## 2-oxoglutarate reductase (SER33) in Candida albicans

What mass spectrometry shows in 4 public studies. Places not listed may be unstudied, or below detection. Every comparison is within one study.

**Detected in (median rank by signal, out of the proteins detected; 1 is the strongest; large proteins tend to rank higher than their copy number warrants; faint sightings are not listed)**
- cultured cells | no. 240 of 3800 (2 studies, 220 to 260)
- bone marrow-derived macrophages (Mus musculus with Candida albicans) | no. 780 of 9300 (1 study)

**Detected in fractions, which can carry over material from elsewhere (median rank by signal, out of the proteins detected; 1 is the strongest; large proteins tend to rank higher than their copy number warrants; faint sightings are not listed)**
- cultured cells, mitochondria | no. 480 of 2000 (1 study)

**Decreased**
- Spider medium vs YNB minimal medium [Candida albicans SC5314 cells]: 1.5x (n=4)